Arabidopsis thaliana NUCL1 Nucleolin 1 [Q9FVQ1]

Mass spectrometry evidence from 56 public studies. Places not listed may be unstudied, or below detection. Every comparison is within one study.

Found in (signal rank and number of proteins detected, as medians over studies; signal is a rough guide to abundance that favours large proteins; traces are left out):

cell suspension culture	rank 69 of 4800 (1 study)
cultured cells	rank 66 of 3500 (3 studies, 52 to 95)
embryo	rank 130 of 1900 (1 study)
root	rank 470 of 6600 (5 studies, 370 to 2600)
seed	rank 710 of 4600 (2 studies, 570 to 850)
seedling	rank 790 of 4000 (17 studies, middle half 400 to 1100)
leaf	rank 680 of 2600 (9 studies, middle half 530 to 840)
shoot	rank 1000 of 4800 (4 studies, 820 to 1200)
mature pollen	rank 1100 of 3700 (1 study)
whole plant	rank 1300 of 4800 (4 studies, 190 to 1900)
rosette	rank 1400 of 3100 (4 studies, 540 to 2300)
seedling (Arabidopsis thaliana with Actinacidiphila cocklensis)	rank 1500 of 2400 (1 study)
seedling (Arabidopsis thaliana with Actinacidiphila bryophytorum)	rank 1500 of 2400 (1 study)
leaf epidermis	rank 2500 of 3700 (1 study)

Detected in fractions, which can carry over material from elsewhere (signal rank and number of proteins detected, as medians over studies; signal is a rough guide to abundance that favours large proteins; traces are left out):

leaf nuclei, nuclear extract	rank 92 of 1600 (1 study)
inflorescence, nuclei-enriched extract	rank 140 of 3200 (1 study)
chloroplasts	rank 230 of 3700 (1 study)
cell suspension culture, soluble fraction	rank 310 of 6000 (1 study)
leaf, thylakoid membranes	rank 280 of 2000 (1 study)
leaf, cell wall	rank 360 of 2300 (1 study)
leaf, membranes	rank 390 of 1500 (1 study)

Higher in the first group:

Arabidopsis thaliana suspension cell cultures; phosphate vs phosphate-starved: 2.3× (n=4)
Arabidopsis thaliana suspension cell cultures; phosphite vs phosphate-starved: 1.7× (n=4)
leaves of 28-day-old Arabidopsis thaliana plants; pNHP1 line vs wild type: 2.4× (n=3)
leaves of 28-day-old Arabidopsis thaliana plants; pNHP2 line vs wild type: 2.1× (n=3)
seeds of Arabidopsis thaliana Col-0; 26 h vs 6 h after imbibition: 3.3× (n=3)
seeds of Arabidopsis thaliana Col-0; 48 h vs 26 h after imbibition: 2.8× (n=3)
seedlings of Arabidopsis thaliana Col-0; gun1-101 clpc1 double mutant (20 days) vs wild type (11 days): 1.5× (n=3)
shoots of Arabidopsis thaliana seedlings; 48 h phosphate resupply vs continued phosphate starvation: 2× (n=4)
shoots of 14-day-old Arabidopsis thaliana seedlings grown on MS Gelzan plates; proUBQ10::sfGFP-MfnG (OMY-producing) vs wild type: 1.7× (n=3)

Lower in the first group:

seeds of Arabidopsis thaliana Col-0; 6 h after imbibition vs dry seeds: 8.3× (n=3)
seeds of Arabidopsis thaliana Col-0; 72 h vs 48 h after imbibition: 1.8× (n=3)
3-day-old Arabidopsis thaliana seedlings; heterozygous uS10c deletion vs wild type: 1.7× (n=3)
rof1 rof2 double mutant Arabidopsis thaliana seedlings vs wild-type Arabidopsis thaliana seedlings; rof1 rof2 double mutant vs wild type, both at 22 °C: 1.9× (n=3)
15-day-old Arabidopsis thaliana Col-0 seedlings grown on MS agar with 1% sucrose; cycloheximide (24 h) vs no cycloheximide (24 h), wild type: 1.5× (n=5)
Arabidopsis thaliana Col-0 plants; carbon starvation vs control with carbon: 3.2× (n=4)
Arabidopsis thaliana Col-0 plants; nitrogen starvation vs control with nitrogen: 3.5× (n=4)
Arabidopsis thaliana plants; carbon starvation vs control with carbon, in atg5 knockout: 5× (n=4)
Arabidopsis thaliana plants; nitrogen starvation vs control with nitrogen, in atg5 knockout: 2.6× (n=4); this study has 4 more such comparisons

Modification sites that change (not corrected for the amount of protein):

K279 ubiquitination (K-ε-GG) (Q9FVQ1): 10-day-old Arabidopsis thaliana seedlings; dexamethasone (10 µM, 6 h, VND7 induction) vs mock, in VND7-VP16-GR line: 2.6× higher (n=4)
K318 ubiquitination (K-ε-GG) (Q9FVQ1): 10-day-old Arabidopsis thaliana seedlings; dexamethasone (10 µM, 6 h, VND7 induction) vs mock, in VND7-VP16-GR line: 2.5× higher (n=4)
S123 phosphorylation (Q9FVQ1): Arabidopsis thaliana suspension cell cultures; phosphite vs phosphate-starved: 18× higher (n=3)
S130 phosphorylation (Q9FVQ1): Arabidopsis thaliana suspension cell cultures; phosphite vs phosphate-starved: 28× higher (n=3)
S131 phosphorylation (Q9FVQ1): Arabidopsis thaliana suspension cell cultures; phosphite vs phosphate-starved: 26× higher (n=3)
S411 phosphorylation (Q9FVQ1): Arabidopsis thaliana suspension cell cultures; phosphate vs phosphate-starved: 5.4× higher (n=4)
S411 phosphorylation (Q9FVQ1): Arabidopsis thaliana suspension cell cultures; phosphate vs phosphite: 3.9× higher (n=3)
S413 phosphorylation (Q9FVQ1): Arabidopsis thaliana suspension cell cultures; phosphate vs phosphate-starved: 4.8× higher (n=4)
S413 phosphorylation (Q9FVQ1): Arabidopsis thaliana suspension cell cultures; phosphate vs phosphite: 4.2× higher (n=3)
S69 phosphorylation (Q9FVQ1): Arabidopsis thaliana suspension cell cultures; phosphite vs phosphate-starved: 13× higher (n=3)
S71 phosphorylation (Q9FVQ1): Arabidopsis thaliana suspension cell cultures; phosphite vs phosphate-starved: 20× higher (n=3)
T385 and/or S388 phosphorylation (Q9FVQ1): Arabidopsis thaliana suspension cell cultures; phosphite vs phosphate-starved: 2.2× higher (n=3)